Lrfn2 – Leucine-rich repeat and fibronectin type-III domain-containing protein 2 in Mus musculus [Q80TG9]

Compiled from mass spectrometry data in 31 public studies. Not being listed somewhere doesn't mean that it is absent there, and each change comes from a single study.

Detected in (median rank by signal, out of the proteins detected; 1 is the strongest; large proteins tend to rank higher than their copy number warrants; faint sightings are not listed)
• cerebrospinal fluid [no. 1200 of 2100 (2 studies, 1000 to 1400)]
• thalamus [no. 3700 of 8800 (1 study)]
• dentate gyrus [no. 2900 of 4700 (1 study)]
• hippocampus [no. 3700 of 7300 (7 studies, 2500 to 5000)]
• retina [no. 4000 of 7300 (3 studies, 2400 to 4500)]
• cerebral cortex [no. 3900 of 7000 (5 studies, 1400 to 4700)]
• brain [no. 4000 of 6600 (9 studies, middle half 3100 to 4400)]
• striatum [no. 4500 of 7700 (2 studies, 3600 to 5400)]
• hippocampal neurons [no. 4800 of 8000 (1 study)]
• hypothalamus [no. 4600 of 7100 (2 studies, 4300 to 4800)]
• liver [no. 7300 of 11000 (1 study)]

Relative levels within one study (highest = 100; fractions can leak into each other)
• brain 100, liver 35, kidney 23

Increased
• pexidartinib (PLX3397) microglia depletion vs untreated control — cerebrospinal fluid of 3-month-old C57BL/6J mice — 1.6-fold (n=9)

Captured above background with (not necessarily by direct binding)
• PSD95-TurboID in stratum oriens vs control TurboID — biotinylated proteins captured from hippocampal CA1 of mice — 2.3-fold (n=4)
• PSD95-TurboID in stratum radiatum vs control TurboID — biotinylated proteins captured from hippocampal CA1 of mice — 4-fold (n=4)

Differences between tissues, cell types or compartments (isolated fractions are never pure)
• kidney vs brain — Mus musculus — 4.4-fold lower (n=2)
• liver vs brain — Mus musculus — 2.9-fold lower (n=2)